Title: Probable 26S proteasome subunit YTA6 (YTA6) in Saccharomyces cerevisiae

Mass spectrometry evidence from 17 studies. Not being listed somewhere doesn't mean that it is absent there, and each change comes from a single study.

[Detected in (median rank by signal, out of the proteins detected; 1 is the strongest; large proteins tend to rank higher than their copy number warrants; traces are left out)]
- cultured cells: #2200 of 4000 (10 studies, middle half 2100 to 2800)

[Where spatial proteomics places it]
- cytosol: yeast cells

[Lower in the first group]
- rpn4 deletion vs wild type, both untreated [wild-type Saccharomyces cerevisiae cells grown in SCD medium]: 1.5-fold (n=4)
- two-compartment scale-down system with glucose gradients vs single well-mixed chemostat [glucose-limited chemostat cultures of Saccharomyces cerevisiae CEN.PK113-7D]: 7.9-fold (n=18)
- desiccated and rehydrated soluble fraction vs total lysate [clarified lysate of Saccharomyces cerevisiae BY4742 cells from log-phase culture]: 1.8-fold (n=3)

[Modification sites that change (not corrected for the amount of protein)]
- S255 phosphorylation (P40328): rapamycin for 1 h vs untreated, in npr1 deletion cells [Saccharomyces cerevisiae cells grown in synthetic dextrose complete medium]: 1.5-fold higher (n=3)
- S255 phosphorylation (P40328): 8 days of starvation vs exponential growth, both untreated [Saccharomyces cerevisiae cells grown in SD medium]: quantified only in exponential untreated (n=3)
- S255 phosphorylation (P40328): heat shock vs exponential growth, both untreated [Saccharomyces cerevisiae cells grown in SD medium]: 2.1-fold lower (n=3)
- S255 phosphorylation (P40328): nitrogen starvation vs exponential growth, wild type [Saccharomyces cerevisiae wild-type cells grown in synthetic dextrose complete medium]: 2.3-fold higher (n=6)
- S255 phosphorylation (P40328): starvation vs exponential growth [Saccharomyces cerevisiae BY4741 cells]: 2.2-fold lower (n=2)
- S278 phosphorylation (P40328): rapamycin for 1 h vs untreated, in npr1 deletion cells [Saccharomyces cerevisiae cells grown in synthetic dextrose complete medium]: 1.6-fold higher (n=3)
- S278 phosphorylation (P40328): 8 days of starvation vs exponential growth, both untreated [Saccharomyces cerevisiae cells grown in SD medium]: quantified only in exponential untreated (n=3)
- S278 phosphorylation (P40328): nitrogen starvation vs exponential growth, wild type [Saccharomyces cerevisiae wild-type cells grown in synthetic dextrose complete medium]: 2.3-fold higher (n=6)
- S285 phosphorylation (P40328): 8 days of starvation vs exponential growth, both untreated [Saccharomyces cerevisiae cells grown in SD medium]: 5-fold lower (n=3)
- S285 phosphorylation (P40328): heat shock vs exponential growth, both untreated [Saccharomyces cerevisiae cells grown in SD medium]: 2.2-fold lower (n=3)
- S402 phosphorylation (P40328): starvation vs exponential growth [Saccharomyces cerevisiae BY4741 cells]: 4.2-fold lower (n=2)